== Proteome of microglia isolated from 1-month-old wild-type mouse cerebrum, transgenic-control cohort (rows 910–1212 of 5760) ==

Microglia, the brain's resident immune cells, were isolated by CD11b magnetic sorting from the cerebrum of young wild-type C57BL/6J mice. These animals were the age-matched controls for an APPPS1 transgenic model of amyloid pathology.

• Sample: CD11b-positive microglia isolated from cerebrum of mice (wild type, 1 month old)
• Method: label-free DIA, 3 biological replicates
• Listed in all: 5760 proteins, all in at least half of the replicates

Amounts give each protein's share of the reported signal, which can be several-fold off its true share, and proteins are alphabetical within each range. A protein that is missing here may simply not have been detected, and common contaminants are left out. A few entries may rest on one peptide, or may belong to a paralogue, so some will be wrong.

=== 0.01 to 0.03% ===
Abcf1; Abhd14b; Abl1; Acaa2; Acap2; Acot1; Acot13; Acsl5; Acss1; Actn1; Adss2; Agpat3; Ak3; Akr1b8; Akr7a2; Amdhd2; Ap1g1; Apbb2; Apoa1; Arhgap25; Arhgef1; Arl8b; Astn2; Atp5mk; Atp5pb.
Atp6v1e1; Atp6v1h; Atp8a1; Bphl; Bub3; C1qb; Calu; Capg; Casp3; Cat; Ccdc30; Ccdc60; Cd2ap; Cd47; Celf2; Chmp3; Cisd2; Cmtm6; Commd2; Commd3; Copb1; Coq6; Cryz; Cstb; Ctnnb1.
Ctps2; Ctsc; Ctsh; Cuta; Cybc1; Dcps; Ddb1; Ddx19a; Ddx3x; Ddx6; Decr1; Dek; Dennd10; Dglucy; Dhx9; Dicer1; Dlat; Dock10; Dync1li1; Ech1; Eci1; Ehd1; Eif2s2; Eif2s3y; Eif3a.
Eif3d; Eif4a3; Eif4b; Eif4h; Eif5; Eif5a; Eloc; Eno2; Epb41l3; Erap1; Erlin2; Erp44; Etfdh; Evl; Farsa; Farsb; Fbl; Fgd2; Fkbp3; Fkbp4; Fnbp1; Galk2; Galm; Gart; Gcn1.
Gm2a; Gpm6a; Gpr34; Gpsm3; Grk2; Gspt1; Gsr; Hck; Hdgfl3; Hdhd2; Hibadh; Hm13; Hnmt; Hnrnph2; Hnrnpul1; Hsd17b12; Immt; Isoc1; Itpa; Jak3; Lasp1; Lgals1; Limd2; Lman2; Lonp1.
Lsm3; Lsm4; Luc7l2; Macroh2a1; Manf; Mapre3; Mat2a; Mat2b; Matr3; Mcts1; Mog; Mpc2; Mpdu1; Mpp3; mt-Nd3; Mtch2; Mthfd1; Myl6; Mylk; Nagk; Napg; Naxd; Ncf4; Ncl; Ndufa2.
Ndufa8; Ndufb10; Ndufb11; Ndufb3; Ndufb4; Ndufb5; Ndufc2; Ndufs2; Ndufs5; Ndufs7; Ndufv2; Necap2; Nipsnap2; Nmral1; Nsf; Nt5c; Nucb1; Nudc; Numb; Numbl; Oat; Ociad1; Osbp; Pafah1b3; Pak2.
Pcca; Pcmt1; Pdcd10; Pdk1; Pfdn2; Pgam2; Pgm1; Pgm2; Pik3r1; Plbd2; Plpbp; Pon3; Ppa1; Ppp1cb; Ppp1r18; Ppp2r2a; Ppp5c; Ppp6c; Prdm16; Prkacb; Prmt1; Prx; Psmc6; Psmd1; Psmd12.
Psmd2; Psmd6; Psmd8; Ptp4a2; Ptpa; Pts; Puf60; Purb; Pycr3; Rab21; Rab4b; Rab6a; Rab8b; Rad23a; Ralb; Rap2c; Rars1; Rassf2; Rbmx; Rock2; Rpl13a; Rpl14; Rpl15; Rpl23a; Rpl35.
Rpl5; Rpl7; Rplp2; Rps11; Rps17; Rps4x; Rps5; Rps6; RTRAF; Ruvbl1; Sacm1l; Sae1; Scamp1; Scamp5; Sdhc; Selplg; Sephs1; Septin2; Septin5; Sfxn5; Sgta; Sipa1; Slc25a12; Slc29a3; Slmap.
Snrpd1; Snx17; Snx18; Snx27; Sparc; Spcs2; Srp54; Srsf4; Ssr4; Stat1; Sting1; Stk10; Stk24; Tagln2; Tars1; Tbca; Tm9sf3; Tmed10; Tmed5; Tmem258; Tmem43; Tmpo; Tmx3; Tnpo1; Tomm22.
Tor1aip1; Tpt1; Trappc3; Trmt112; Tspan14; Txn; Txnrd1; Uba5; Ube2k; Ubqln1; Ufd1; Uqcrh; Uqcrq; Usp14; Vac14; Vamp3; Vbp1; Vcl; Vim; Vps26b; Vps26c; Vps4b; Vrk1; Vsir; Wnk1.
Xpnpep1; Xpo1; Znf706.